== suclg2 (Succinate--CoA ligase), Xenopus tropicalis ==

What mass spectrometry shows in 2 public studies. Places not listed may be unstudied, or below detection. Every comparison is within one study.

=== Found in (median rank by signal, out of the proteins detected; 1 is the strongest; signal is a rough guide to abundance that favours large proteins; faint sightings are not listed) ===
embryo [#400 of 1900 (1 study)]
toe tip [#990 of 2300 (1 study)]
toe tip with claw [#1000 of 2100 (1 study)]
back skin [#1100 of 2100 (1 study)]